## Protein content of extracellular vesicles from vehicle-treated human MCF-7 breast cancer cells (rows 1–263 of 2108)

Extracellular vesicles were collected by differential ultracentrifugation from the conditioned medium of MCF-7 cells. MCF-7 is an oestrogen-receptor-positive luminal breast cancer line. The cells were grown for 48 h with vehicle in medium containing exosome-depleted fetal bovine serum. These vesicles are the untreated reference for vesicles from cells exposed to the adipokine leptin.

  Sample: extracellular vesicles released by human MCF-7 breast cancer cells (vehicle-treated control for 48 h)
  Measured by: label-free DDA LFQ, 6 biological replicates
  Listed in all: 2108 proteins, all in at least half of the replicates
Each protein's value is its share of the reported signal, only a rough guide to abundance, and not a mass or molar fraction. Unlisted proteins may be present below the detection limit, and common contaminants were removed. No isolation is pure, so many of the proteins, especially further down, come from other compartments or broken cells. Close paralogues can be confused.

| Rank | Gene name | Abundance (ppm) | Usual location |
| --- | --- | --- | --- |
| 1 | LGALS3BP | 100000 | secreted and extracellular space |
| 2 | KRT8 | 69000 | cytoplasm and nucleus |
| 3 | KRT18 | 45000 | nucleus and cytoplasm |
| 4 | KRT19 | 23000 |  |
| 5 | ANXA2/ANXA2P2 | 22000 | secreted and extracellular space |
| 6 | THBS1 | 20000 | secreted and cell surface |
| 7 | FASN | 15000 | cytoplasm and melanosome |
| 8 | LMNA | 14000 | nucleus and nucleoplasm |
| 9 | AGRN | 12000 | secreted and extracellular space |
| 10 | BASP1 | 12000 | cell membrane and cell projection |
| 11 | LAMA5 | 9900 | secreted and extracellular space |
| 12 | CLTC | 9400 | cytoplasmic vesicle membrane and membrane |
| 13 | NPM1 | 8900 | nucleus and nucleolus |
| 14 | ACTG1/ACTB | 8800 | cytoplasm and cytoskeleton |
| 15 | COL12A1 | 8500 | secreted and extracellular space |
| 16 | HSPB1 | 7900 | cytoplasm and nucleus |
| 17 | MYH9 | 7400 | cytoplasm and cytoskeleton |
| 18 | P4HB | 7200 | endoplasmic reticulum and melanosome |
| 19 | HSP90AA1 | 6300 | nucleus and cytoplasm |
| 20 | H3C15/H3-4/H3C1/… | 6000 | nucleus and chromosome |
| 21 | EEF2 | 5400 | cytoplasm and nucleus |
| 22 | FREM2 | 5300 | cell membrane |
| 23 | LAMC1 | 5300 | secreted and extracellular space |
| 24 | HSPD1 | 5200 | mitochondrion |
| 25 | HSPA5 | 5100 | endoplasmic reticulum and melanosome |
| 26 | CLU | 4800 | secreted and cytoplasm |
| 27 | MYH14 | 4600 |  |
| 28 | DYNC1H1 | 4600 | cytoplasm and cytoskeleton |
| 29 | H4C1 | 4600 | nucleus and chromosome |
| 30 | NCL | 4100 | nucleus and nucleolus |
| 31 | ALDOA | 4100 | cytoplasm and myofibril |
| 32 | MDH2 | 3500 | mitochondrion |
| 33 | VCP | 3500 | cytoplasm and cytosol |
| 34 | LAMB1 | 3500 | secreted and extracellular space |
| 35 | PRDX1 | 3500 | cytoplasm and melanosome |
| 36 | CD9 | 3400 | cell membrane and membrane |
| 37 | ATP5F1A | 3300 | mitochondrion and cell membrane |
| 38 | ATP1A1 | 3300 | cell membrane and basolateral cell membrane |
| 39 | YWHAZ | 3300 | cytoplasm and melanosome |
| 40 | HMCN1 | 3200 | secreted and extracellular space |
| 41 | SEMA3C | 3200 | secreted |
| 42 | HSP90AB1 | 3200 | cytoplasm and melanosome |
| 43 | FLNB | 3100 | cytoplasm and cell cortex |
| 44 | GLG1 | 3000 | Golgi and cytoplasm |
| 45 | HSPA9 | 2900 | mitochondrion and nucleus |
| 46 | HSP90B1 | 2900 | endoplasmic reticulum and sarcoplasmic reticulum lumen |
| 47 | SLC3A2 | 2800 | apical cell membrane and cell membrane |
| 48 | PDIA4 | 2800 | endoplasmic reticulum and melanosome |
| 49 | CSE1L | 2700 | cytoplasm and nucleus |
| 50 | CCT2 | 2700 | cytoplasm |
| 51 | SRSF1 | 2700 | cytoplasm and nucleus |
| 52 | CALR | 2600 | endoplasmic reticulum and cytoplasm |
| 53 | IQGAP1 | 2600 | cell membrane and nucleus |
| 54 | GAPDH | 2600 | cytoplasm and cytosol |
| 55 | MTHFD1 | 2600 | cytoplasm |
| 56 | EPCAM | 2500 | lateral cell membrane and cell junction |
| 57 | G6PD | 2500 | cytoplasm and cytosol |
| 58 | CCT8 | 2400 | cytoplasm and cytoskeleton |
| 59 | CCT3 | 2300 | cytoplasm |
| 60 | S100A6 | 2300 | nucleus and cytoplasm |
| 61 | RPS3 | 2300 | cytoplasm and nucleus |
| 62 | EPRS1 | 2300 | cytoplasm and cytosol |
| 63 | PXDN | 2300 | secreted and extracellular space |
| 64 | TCP1 | 2200 | cytoplasm and cytosol |
| 65 | MYOF | 2100 | cell membrane and nucleus |
| 66 | PDIA3 | 2100 | endoplasmic reticulum and melanosome |
| 67 | ACTN4 | 2000 | nucleus and cytoplasm |
| 68 | PTPRF | 2000 | membrane |
| 69 | RPS3A | 2000 | cytoplasm and nucleus |
| 70 | SLC7A5 | 2000 | apical cell membrane and cell membrane |
| 71 | CTSD | 1900 | lysosome and melanosome |
| 72 | SPTAN1 | 1900 | cytoplasm and cytoskeleton |
| 73 | S100A11 | 1900 | cytoplasm and nucleus |
| 74 | RAN | 1900 | nucleus and cytoplasm |
| 75 | CCT5 | 1900 | cytoplasm and cytoskeleton |
| 76 | NPNT | 1900 | secreted and extracellular space |
| 77 | ANXA4 | 1900 | zymogen granule membrane |
| 78 | CD59 | 1900 | cell membrane and secreted |
| 79 | MYL6 | 1900 |  |
| 80 | CCT4 | 1800 | cytoplasm and melanosome |
| 81 | RAC1/RAC3/RAC2 | 1800 | cell membrane and melanosome |
| 82 | UGDH | 1800 |  |
| 83 | DHX9 | 1800 | nucleus and nucleoplasm |
| 84 | ITGB1 | 1700 | cell membrane and cell projection |
| 85 | ACLY | 1700 | cytoplasm and cytosol |
| 86 | TACSTD2 | 1700 | membrane |
| 87 | PPIB | 1700 | virion and endoplasmic reticulum |
| 88 | ANXA5 | 1600 |  |
| 89 | PLEC | 1600 | cytoplasm and cytoskeleton |
| 90 | BCAP31 | 1600 | endoplasmic reticulum |
| 91 | SND1 | 1600 | cytoplasm and nucleus |
| 92 | PAPSS2 | 1600 |  |
| 93 | RACK1 | 1600 | cell membrane and cytoplasm |
| 94 | ATP5F1B | 1500 | mitochondrion |
| 95 | AGR2 | 1500 | secreted and endoplasmic reticulum |
| 96 | HSPA8 | 1500 | cytoplasm and melanosome |
| 97 | LGALS3 | 1500 | cytoplasm and nucleus |
| 98 | GFRA1 | 1500 | cell membrane and Golgi |
| 99 | MVP | 1500 | cytoplasm and nucleus |
| 100 | CD47 | 1500 | cell membrane |
| 101 | RAB10 | 1400 | cytoplasmic vesicle membrane and Golgi |
| 102 | RAB11A/RAB11B | 1400 | cell membrane and endosome membrane |
| 103 | KIF5B | 1400 | cytoplasm and cytoskeleton |
| 104 | EEF1G | 1400 |  |
| 105 | TFF1 | 1400 | secreted |
| 106 | CCT6A | 1400 | cytoplasm |
| 107 | EIF3A | 1400 | cytoplasm |
| 108 | IDH2 | 1400 | mitochondrion |
| 109 | AHNAK | 1400 | nucleus |
| 110 | SPTBN1 | 1400 | cytoplasm and cytoskeleton |
| 111 | LAMB2 | 1400 | secreted and extracellular space |
| 112 | COPA | 1300 | cytoplasm and Golgi |
| 113 | DSP | 1300 | cell junction and desmosome |
| 114 | RDX | 1300 | cell membrane and cytoplasm |
| 115 | CTNNA1 | 1300 | cytoplasm and cytoskeleton |
| 116 | SET/SETSIP | 1300 | cytoplasm and cytosol |
| 117 | FN1 | 1300 | secreted and extracellular space |
| 118 | PRKCSH | 1300 | endoplasmic reticulum |
| 119 | CCT7 | 1300 | cytoplasm |
| 120 | PKM | 1300 | cytoplasm and nucleus |
| 121 | ANXA3 | 1200 |  |
| 122 | ASS1 | 1200 | cytoplasm and cytosol |
| 123 | GNB2/GNB4 | 1200 | cytoplasm and perinuclear region |
| 124 | SEPTIN7 | 1200 | cytoplasm and chromosome |
| 125 | HSPE1 | 1200 | mitochondrion |
| 126 | CALM3/CALM2/CALM1 | 1200 | cytoplasm and cytoskeleton |
| 127 | RPS27A | 1200 | cytoplasm and nucleus |
| 128 | RPS4X/RPS4Y2 | 1200 | cytoplasm and nucleus |
| 129 | BLVRB | 1200 | cytoplasm |
| 130 | MYO1C | 1200 | cytoplasm and nucleus |
| 131 | TRIM28 | 1200 | nucleus |
| 132 | SLC1A5 | 1200 | cell membrane and melanosome |
| 133 | COPB2 | 1200 | cytoplasm and cytosol |
| 134 | TUFM | 1100 | mitochondrion |
| 135 | DARS1 | 1100 | cytoplasm and cytosol |
| 136 | STAT1 | 1100 | cytoplasm and nucleus |
| 137 | LLGL2 | 1100 | cytoplasm |
| 138 | EPPK1 | 1100 | cytoplasm and cytoskeleton |
| 139 | PSAP | 1100 | lysosome and secreted |
| 140 | CANX | 1100 | endoplasmic reticulum and mitochondrion |
| 141 | NUMA1 | 1100 | nucleus and nucleoplasm |
| 142 | HNRNPU | 1100 | nucleus and chromosome |
| 143 | PLOD3 | 1100 | rough endoplasmic reticulum and endoplasmic reticulum |
| 144 | RPS9 | 1100 | cytoplasm and nucleus |
| 145 | PHB2 | 1100 | mitochondrion and cytoplasm |
| 146 | YWHAE | 1100 | nucleus and cytoplasm |
| 147 | RPS2 | 1100 | cytoplasm and nucleus |
| 148 | PRDX2 | 1100 | cytoplasm |
| 149 | RARS1 | 1100 | cytoplasm and cytosol |
| 150 | RPSA | 1100 | cell membrane and cytoplasm |
| 151 | VDAC1 | 1100 | mitochondrion and cell membrane |
| 152 | SFN | 1000 | cytoplasm and nucleus |
| 153 | GNB1 | 1000 |  |
| 154 | FAM120A | 1000 | cytoplasm and cell membrane |
| 155 | RUVBL2 | 1000 | nucleus and nucleoplasm |
| 156 | EZR | 1000 | apical cell membrane and cell projection |
| 157 | RPS8 | 1000 | cytoplasm and membrane |
| 158 | UBA1 | 1000 | cytoplasm and mitochondrion |
| 159 | PTGFRN | 1000 | endoplasmic reticulum and Golgi |
| 160 | HADHA | 1000 | mitochondrion |
| 161 | ACTR3 | 1000 | cytoplasm and cytoskeleton |
| 162 | SF3B3 | 1000 | nucleus |
| 163 | ACTN1 | 980 | cytoplasm and cytoskeleton |
| 164 | TUBB | 980 | cytoplasm and cytoskeleton |
| 165 | TPR | 980 | nucleus and nuclear pore complex |
| 166 | VDAC2 | 980 | mitochondrion and membrane |
| 167 | RPS16 | 980 | cytoplasm and nucleus |
| 168 | RPS7 | 960 | cytoplasm and cytoskeleton |
| 169 | AARS1 | 960 | cytoplasm and nucleus |
| 170 | IGSF3 | 960 | membrane |
| 171 | S100A16 | 950 | nucleus and nucleolus |
| 172 | TUBB4B/TUBB4A | 950 | cytoplasm and cytoskeleton |
| 173 | RPS11 | 950 | cytoplasm and nucleus |
| 174 | SRSF2 | 940 | nucleus and nucleoplasm |
| 175 | CLTA | 940 | cytoplasmic vesicle membrane and membrane |
| 176 | PRPF19 | 930 | nucleus and nucleoplasm |
| 177 | YWHAG | 920 | cytoplasm and cytosol |
| 178 | CAND1 | 920 | cytoplasm and nucleus |
| 179 | S100A14 | 920 | cytoplasm |
| 180 | ARPC4 | 920 | cytoplasm and cytoskeleton |
| 181 | RPS18 | 910 | cytoplasm |
| 182 | STIP1 | 910 | cytoplasm and nucleus |
| 183 | PHB1 | 910 | mitochondrion and nucleus |
| 184 | SLC44A2 | 910 | cell membrane and mitochondrion |
| 185 | RPN1 | 890 | endoplasmic reticulum and melanosome |
| 186 | ISG15 | 880 | cytoplasm and secreted |
| 187 | PSMA3 | 880 | cytoplasm and nucleus |
| 188 | PSMC2 | 880 | cytoplasm |
| 189 | ENO1 | 880 | cytoplasm and cell membrane |
| 190 | RPL5 | 860 | cytoplasm and nucleus |
| 191 | PSMD3 | 860 |  |
| 192 | STOM | 860 | cell membrane and cytoplasm |
| 193 | PDIA6 | 850 | endoplasmic reticulum and cell membrane |
| 194 | ATP1B1 | 850 | cell membrane and apical cell membrane |
| 195 | NCKAP1 | 850 | cell membrane and cell projection |
| 196 | NME2/NME2P1 | 850 | cytoplasm and cell projection |
| 197 | CKMT1A | 850 | mitochondrion |
| 198 | PSMD2 | 840 |  |
| 199 | HYOU1 | 840 | endoplasmic reticulum |
| 200 | ETFB | 840 | mitochondrion |
| 201 | PLOD1 | 840 | rough endoplasmic reticulum membrane |
| 202 | CLTB | 840 | cytoplasmic vesicle membrane and membrane |
| 203 | SEPTIN2 | 830 | cytoplasm and cytoskeleton |
| 204 | LDHA | 830 | cytoplasm |
| 205 | TMED10 | 830 | endoplasmic reticulum and Golgi |
| 206 | CFL1 | 830 | nucleus and cytoplasm |
| 207 | DLST | 820 | mitochondrion and nucleus |
| 208 | COMP | 820 | secreted and extracellular space |
| 209 | TOP1 | 820 | nucleus and nucleolus |
| 210 | HK1 | 810 | mitochondrion and cytoplasm |
| 211 | PREX1 | 800 | cytoplasm and cytosol |
| 212 | YWHAB | 800 | cytoplasm and melanosome |
| 213 | SMC1A | 790 | nucleus and chromosome |
| 214 | RPS20 | 790 | cytoplasm |
| 215 | ANXA7 | 780 |  |
| 216 | PDCD6IP | 780 | cytoplasm and cytosol |
| 217 | YWHAQ | 780 | cytoplasm |
| 218 | AP2M1 | 780 | cell membrane and membrane |
| 219 | RAB7A | 770 | cytoplasmic vesicle and phagosome membrane |
| 220 | NHERF1 | 770 | cytoplasm and apical cell membrane |
| 221 | EIF3C/EIF3CL | 760 | cytoplasm |
| 222 | GNAS | 760 | cell membrane |
| 223 | EIF3B | 760 | cytoplasm and stress granule |
| 224 | HMGB1/HMGB1P1 | 760 | nucleus and chromosome |
| 225 | RPS5 | 750 | cytoplasm and nucleus |
| 226 | ITGA3 | 740 | cell membrane and cell projection |
| 227 | RUVBL1 | 740 | nucleus and nucleoplasm |
| 228 | DCTN1 | 740 | cytoplasm and cytoskeleton |
| 229 | SEPTIN9 | 740 | cytoplasm and cytoskeleton |
| 230 | CKAP4 | 740 | endoplasmic reticulum and cell membrane |
| 231 | RPL3 | 740 | nucleus and nucleolus |
| 232 | DLD | 740 | mitochondrion and nucleus |
| 233 | MYO1B | 740 |  |
| 234 | PSMA6 | 710 | cytoplasm and nucleus |
| 235 | PSMA5 | 710 | cytoplasm and nucleus |
| 236 | SFPQ | 710 | nucleus and cytoplasm |
| 237 | SLC25A3 | 710 | mitochondrion |
| 238 | CDH1 | 700 | cell junction and adherens junction |
| 239 | LRPPRC | 700 | mitochondrion and nucleus |
| 240 | PSMA4 | 700 | cytoplasm and nucleus |
| 241 | PRDX6 | 700 | cytoplasm and lysosome |
| 242 | ETFA | 700 | mitochondrion |
| 243 | PRPF8 | 700 | nucleus |
| 244 | JUP | 700 | cell junction and adherens junction |
| 245 | RPS6 | 700 | cytoplasm and nucleus |
| 246 | PPIA | 700 | cytoplasm and secreted |
| 247 | PAICS | 690 |  |
| 248 | SNRNP200 | 690 | nucleus |
| 249 | SMC3 | 690 | nucleus and chromosome |
| 250 | COPB1 | 680 | cytoplasm and Golgi |
| 251 | RPL13 | 680 | cytoplasm |
| 252 | CDC42 | 670 | cell membrane and cytoplasm |
| 253 | TGFB1 | 670 | secreted and extracellular space |
| 254 | PFN1 | 670 | cytoplasm and cytoskeleton |
| 255 | IFITM1/IFITM2/IFITM3 | 660 | cell membrane and lysosome |
| 256 | ATIC | 660 | cytoplasm and cytosol |
| 257 | RPL7 | 660 | cytoplasm |
| 258 | PSMD11 | 660 | nucleus and cytoplasm |
| 259 | F11R | 650 | cell junction and tight junction |
| 260 | GLUD1/GLUD2 | 650 | mitochondrion and endoplasmic reticulum |
| 261 | KPNB1 | 650 | cytoplasm and nucleus |
| 262 | DDB1 | 650 | cytoplasm and nucleus |
| 263 | IMPDH2 | 640 | cytoplasm and nucleus |

Galectin-3-binding protein, a well-known vesicle cargo, leads the list, and the luminal epithelial keratins 8, 18 and 19 typical of MCF-7 follow it. The tetraspanin CD9 is also present. Basement-membrane and matrix proteins such as agrin, laminins, thrombospondin-1 and collagen XII rank high, so an ultracentrifugation pellet like this likely also carries secreted matrix material and possibly some serum-derived protein, not vesicles alone.